Title: OLFML3 (Olfactomedin like 3) in Sus scrofa

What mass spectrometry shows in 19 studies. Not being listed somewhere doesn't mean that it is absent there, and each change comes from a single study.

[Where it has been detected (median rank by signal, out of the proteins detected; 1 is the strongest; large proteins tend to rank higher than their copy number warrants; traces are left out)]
* small intestine submucosa; rank 81 of 1300 (1 study)
* cerebrospinal fluid; rank 170 of 740 (1 study)
* blood plasma; rank 210 of 1000 (1 study)
* breast; rank 310 of 2200 (1 study)
* artery; rank 420 of 2100 (1 study)
* lung; rank 660 of 2800 (2 studies, 400 to 910)
* lung; rank 1100 of 4200 (2 studies, 760 to 1400)
* lung lower lobe; rank 1200 of 3200 (1 study)
* liver; rank 1700 of 5600 (1 study)
* right atrium; rank 1600 of 5200 (1 study)
* lung upper lobe; rank 1200 of 2900 (1 study)
* granulosa cells; rank 1600 of 3700 (2 studies, 1300 to 1900)
* left atrium; rank 2000 of 5200 (1 study)
* pancreas; rank 2400 of 6900 (1 study)
* endometrium; rank 2100 of 5100 (1 study)
* longissimus dorsi muscle; rank 2100 of 5100 (1 study)
* right ventricle; rank 2200 of 5000 (1 study)
* skeletal muscle; rank 1700 of 3000 (1 study)
* left ventricle; rank 2600 of 5000 (1 study)

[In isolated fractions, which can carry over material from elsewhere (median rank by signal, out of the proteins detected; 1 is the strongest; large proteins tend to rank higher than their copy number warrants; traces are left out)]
* small intestine, decellularized extracellular matrix; rank 99 of 730 (1 study)
* small intestine, extracellular matrix; rank 120 of 700 (1 study)
* artery, decellularized extracellular matrix; rank 380 of 2400 (1 study)
* breast, decellularized extracellular matrix; rank 280 of 1300 (1 study)
* blood plasma, depleted of abundant proteins; rank 310 of 1100 (1 study)

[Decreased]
* longissimus dorsi muscle of small-body Lijiang pigs | 6 months vs 0 months old, small-body Lijiang pigs | 3.1-fold (n=3)